== HexCer 43:1;O2 ==

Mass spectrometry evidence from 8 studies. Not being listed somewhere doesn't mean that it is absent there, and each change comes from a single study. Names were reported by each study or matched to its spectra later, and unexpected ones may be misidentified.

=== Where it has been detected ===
* whole body (Haemonchus contortus)	1 study
* 22Rv1 cells (Homo sapiens)	1 study
* MIA PaCa-2 cells (Homo sapiens)	1 study
* frontal cortex (Homo sapiens)	1 study
* RCC4 cells (Homo sapiens)	1 study
* C2C12 cells (Mus musculus)	1 study
* adrenal gland (Mus musculus)	1 study
* brain (Mus musculus)	1 study
* brown adipose tissue (Mus musculus)	1 study
* ear skin (Mus musculus)	1 study
* eye (Mus musculus)	1 study
* kidney (Mus musculus)	1 study
* liver (Mus musculus)	1 study
* skeletal muscle (Mus musculus)	1 study
* cerebral cortex (Mus musculus)	1 study
* hippocampus (Rattus norvegicus)	1 study

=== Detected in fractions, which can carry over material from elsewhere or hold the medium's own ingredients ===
* frontal cortex, extracellular vesicles (Homo sapiens)	1 study